## A0A3Q3ALC8 (Uncharacterized protein) in Gallus gallus

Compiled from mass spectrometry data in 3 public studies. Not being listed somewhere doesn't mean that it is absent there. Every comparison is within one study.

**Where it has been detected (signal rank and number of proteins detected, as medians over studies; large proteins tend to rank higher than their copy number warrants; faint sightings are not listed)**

* midbrain  no. 2800 of 5800 (1 study)
* bursa of Fabricius (Gallus gallus with Reticuloendotheliosis virus)  no. 2800 of 5600 (1 study)

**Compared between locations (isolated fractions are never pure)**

* migrasomes (trypsin) vs cell body — Gallus gallus embryo cells — 1.8× lower (n=2)